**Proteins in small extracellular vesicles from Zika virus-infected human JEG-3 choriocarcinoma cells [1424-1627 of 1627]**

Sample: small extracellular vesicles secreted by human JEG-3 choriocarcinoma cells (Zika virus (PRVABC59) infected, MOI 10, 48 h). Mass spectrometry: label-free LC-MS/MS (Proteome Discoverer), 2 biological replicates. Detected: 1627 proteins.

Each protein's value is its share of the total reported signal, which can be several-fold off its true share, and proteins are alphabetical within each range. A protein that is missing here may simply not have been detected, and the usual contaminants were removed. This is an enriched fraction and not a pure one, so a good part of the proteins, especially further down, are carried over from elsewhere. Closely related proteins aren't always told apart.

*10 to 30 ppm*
ABCE1 (ATP-binding cassette sub-family E member 1); ACO2 (Aconitate hydratase, mitochondrial); ADAM19 (Disintegrin and metalloproteinase domain-containing protein 19); AOC3 (Amine oxidase [copper-containing] 3); AP3B1 (AP-3 complex subunit beta-1); ARIH1 (E3 ubiquitin-protein ligase ARIH1); BANF1 (Barrier-to-autointegration factor); BCLAF1 (Bcl-2-associated transcription factor 1); CAP2 (Adenylyl cyclase-associated protein).
CASP3 (Caspase-3); CBL (E3 ubiquitin-protein ligase CBL); CDH5 (Cadherin-5); CDK1 (Cyclin-dependent kinase 1); CHD4 (DNA helicase); CHERP (Calcium homeostasis endoplasmic reticulum protein); CLINT1 (Clathrin interactor 1); CMBL (Carboxymethylenebutenolidase homolog); COL3A1 (Collagen alpha-1(III) chain).
COPS7A (COP9 signalosome complex subunit 7a); CPPED1 (Serine/threonine-protein phosphatase CPPED1); CRYZ (Quinone oxidoreductase); DYNC1LI1 (Dynein light intermediate chain); DYNC1LI2 (Cytoplasmic dynein 1 light intermediate chain 2); EEF1A2 (Elongation factor 1-alpha 2); EFEMP1 (EGF-containing fibulin-like extracellular matrix protein 1); ELOB (Elongin-B); ENSA (Alpha-endosulfine).
ERVV-1 (Endogenous retrovirus group V member 1 Env polyprotein); EXOSC9 (Exosome complex component RRP45); FAM98B (Protein FAM98B); FGFR1 (Fibroblast growth factor receptor); FNTA (Farnesyltransferase, CAAX box, alpha, isoform CRA_c); FUBP3 (Far upstream element-binding protein 3); GALT (Galactose-1-phosphate uridylyltransferase); GMFB (Glia maturation factor beta); GMPPA (Mannose-1-phosphate guanylyltransferase regulatory subunit alpha).
GNAS (Guanine nucleotide-binding protein G(s) subunit alpha isoforms short); GOLGA3 (Golgin subfamily A member 3); HGS (Hepatocyte growth factor-regulated tyrosine kinase substrate); HNRNPH3 (Heterogeneous nuclear ribonucleoprotein H3); KIAA1217 (Sickle tail protein homolog); LUC7L3 (Luc7-like protein 3); MYDGF (Myeloid-derived growth factor); MYH10 (Myosin-10); NPLOC4 (Nuclear protein localization protein 4 homolog).
NPPB (Natriuretic peptides B); OXSR1 (Non-specific serine/threonine protein kinase); PCYT2 (CTP:phosphoethanolamine cytidylyltransferase); PPIH (Peptidyl-prolyl cis-trans isomerase); PPM1F (Protein phosphatase 1F); PPP3CA (Protein phosphatase 3 catalytic subunit alpha); PPP6C (Serine/threonine-protein phosphatase 6 catalytic subunit); PRDX3 (Thioredoxin-dependent peroxide reductase, mitochondrial); PYGB (Glycogen phosphorylase, brain form).
RAB10 (Ras-related protein Rab-10); RASA1 (Ras GTPase-activating protein 1); RBM3 (RNA-binding protein 3); RP2 (Protein XRP2); RPL13A (Large ribosomal subunit protein uL13); RPL9 (Large ribosomal subunit protein uL6); RPN1 (Dolichyl-diphosphooligosaccharide--protein glycosyltransferase subunit 1); SERPINA3 (Alpha-1-antichymotrypsin); SHMT2 (Serine hydroxymethyltransferase, mitochondrial).
SMARCC1 (SWI/SNF complex subunit SMARCC1); SSBP1 (Single-stranded DNA-binding protein, mitochondrial); STAM (Signal transducing adapter molecule 1); TARDBP (TAR DNA-binding protein 43); TIMM9 (Mitochondrial import inner membrane translocase subunit Tim9); TRIM33 (E3 ubiquitin-protein ligase TRIM33); TRMT112 (Multifunctional methyltransferase subunit TRM112-like protein); TRNT1 (CCA tRNA nucleotidyltransferase 1, mitochondrial); TSPAN6 (Tetraspanin-6).
UAP1 (UDP-N-acetylhexosamine pyrophosphorylase); UBAP2 (Ubiquitin-associated protein 2); UBE2V2 (Ubiquitin-conjugating enzyme E2 variant 2); ZRANB2 (Zinc finger Ran-binding domain-containing protein 2).

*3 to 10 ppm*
ACACA (Acetyl-CoA carboxylase 1); ACTA1 (Actin, alpha skeletal muscle); AGO2 (Protein argonaute-2); AKR1A1 (Aldo-keto reductase family 1 member A1); ALPP (Alkaline phosphatase, placental type); ANXA8L1 (Annexin A8-like protein 1); ARFGAP1 (ADP-ribosylation factor GTPase-activating protein 1); ATP5F1A (ATP synthase F(1) complex subunit alpha, mitochondrial); B4DLN1 (cDNA FLJ60124, highly similar to Mitochondrial dicarboxylate carrier); BAG1 (BAG family molecular chaperone regulator 1); C5orf22 (UPF0489 protein C5orf22); CAMSAP2 (Calmodulin-regulated spectrin-associated protein 2); CDC5L (Cell division cycle 5-like protein); CDK5RAP3 (CDK5 regulatory subunit-associated protein 3); CELSR1 (Cadherin EGF LAG seven-pass G-type receptor 1); CFI (Complement factor I); COTL1 (Coactosin-like protein); CPSF3 (Cleavage and polyadenylation specificity factor subunit 3); CS (Citrate synthase, mitochondrial); CYRIA (CYFIP-related Rac1 interactor A); DDAH2 (Putative hydrolase DDAH2); DDR1 (Receptor protein-tyrosine kinase); DDRGK1 (DDRGK domain-containing protein 1); DDX19B (ATP-dependent RNA helicase DDX19B); DDX39A (ATP-dependent RNA helicase DDX39A).
EPHA4 (Ephrin type-A receptor 4); EXOSC8 (Exosome complex component RRP43); EXT2 (Exostosin-2); FAM50B (Protein FAM50B); GCLC (Glutamate--cysteine ligase); GSK3A (Glycogen synthase kinase-3 alpha); GTPBP1 (GTP-binding protein 1); HPDL (4-hydroxyphenylpyruvate dioxygenase-like protein); IGFBP2 (Insulin-like growth factor-binding protein 2); IGSF3 (Immunoglobulin superfamily member 3); IPO4 (Importin-4); IREB2 (Iron-responsive element-binding protein 2); IRGQ (Immunity-related GTPase family Q protein); JAM3 (Junctional adhesion molecule C); KRAS (GTPase KRas); LARP1 (La-related protein 1); LARP7 (La-related protein 7); LNPEP (Leucyl-cystinyl aminopeptidase); LRPAP1 (Alpha-2-macroglobulin receptor-associated protein); MAN2B2 (Epididymis-specific alpha-mannosidase); MANBA (Beta-mannosidase); MARCKS (Myristoylated alanine-rich C-kinase substrate); MTA2 (Metastasis-associated protein MTA2); MYOF (Myoferlin); NADSYN1 (Glutamine-dependent NAD(+) synthetase).
NCBP1 (Nuclear cap-binding protein subunit 1); NCSTN (Nicastrin); NHLRC2 (NHL repeat-containing protein 2); NUDCD1 (NudC domain-containing protein 1); NUDT15 (Nucleotide triphosphate diphosphatase NUDT15); NUFIP2 (FMR1-interacting protein NUFIP2); PAF1 (RNA polymerase II-associated factor 1 homolog); PCDHGB5 (Protocadherin gamma-B5); PGLS (6-phosphogluconolactonase); PGLYRP2 (N-acetylmuramoyl-L-alanine amidase); PLEKHF1 (Pleckstrin homology domain-containing family F member 1); PLRG1 (Pleiotropic regulator 1); PLXND1 (Plexin-D1); POSTN (Periostin); PPA2 (Inorganic diphosphatase); PRKAR2A (cAMP-dependent protein kinase type II-alpha regulatory subunit); PSMD9 (26S proteasome non-ATPase regulatory subunit 9); PXN (Paxillin); RAB1A (Ras-related protein Rab-1A); RAB4A (Ras-related protein Rab-4A); RAB5B (Ras-related protein Rab-5B); RAB8A (Ras-related protein Rab-8A); RBM12 (RNA-binding protein 12); RBM25 (RNA-binding protein 25); RNMT (mRNA (guanine-N(7))-methyltransferase).
ROCK2 (Rho-associated protein kinase 2); RPL10 (60S ribosomal protein L10); RPS18 (Small ribosomal subunit protein uS13); RRP9 (U3 small nucleolar RNA-interacting protein 2); SART3 (Spliceosome associated factor 3, U4/U6 recycling protein); SDK2 (Protein sidekick-2); SEC16A (Protein transport protein sec16); SEPTIN10 (Septin-10); SFN (14-3-3 protein sigma); SHTN1 (Shootin-1); SLC25A3 (Phosphate carrier protein, mitochondrial); SLC25A6 (ADP/ATP translocase 3); SMC2 (Structural maintenance of chromosomes protein 2); SMYD5 (Protein-lysine N-trimethyltransferase SMYD5); SNX1 (Sorting nexin-1); SNX3 (Sorting nexin-3); ST13P5 (Putative protein FAM10A5); STAG2 (Cohesin subunit SA-2); STK25 (Serine/threonine-protein kinase 25); SUPT6H (Transcription elongation factor SPT6); SYNE2 (Nesprin-2); SYNJ1 (Synaptojanin-1); THOC3 (THO complex subunit 3); THRAP3 (Thyroid hormone receptor-associated protein 3); TIAL1 (Nucleolysin TIAR).
TJP1 (Tight junction protein ZO-1); TMF1 (TATA element modulatory factor); TP53I3 (Quinone oxidoreductase PIG3); TRA2B (Transformer-2 protein homolog beta); TRMT10A (tRNA methyltransferase 10 homolog A); UBA52 (Ubiquitin-ribosomal protein eL40 fusion protein); UBAP2L (Ubiquitin-associated protein 2-like); UBE4B (Ubiquitin conjugation factor E4 B); UNC45A (Protein unc-45 homolog A); VPS28 (Vacuolar protein sorting-associated protein 28 homolog); VPS45 (Vacuolar protein sorting-associated protein 45); WFS1 (Wolframin); WIPF2 (WAS/WASL-interacting protein family member 2); XPO7 (Exportin-7); YES1 (Tyrosine-protein kinase).

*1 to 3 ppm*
ANXA6 (Annexin A6); BICD2 (Protein bicaudal D homolog 2); CCN1 (CCN family member 1); CYFIP2 (Cytoplasmic FMR1-interacting protein 2); ENO3 (Beta-enolase); GGA3 (ADP-ribosylation factor-binding protein GGA3); HMGN1 (Non-histone chromosomal protein HMG-14); LRRFIP2 (Leucine-rich repeat flightless-interacting protein 2); RABGAP1 (Rab GTPase-activating protein 1); ROCK1 (Non-specific serine/threonine protein kinase).

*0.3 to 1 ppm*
ARHGDIB (Rho GDP-dissociation inhibitor 2); DPF2 (Zinc finger protein ubi-d4); PKP3 (Plakophilin-3).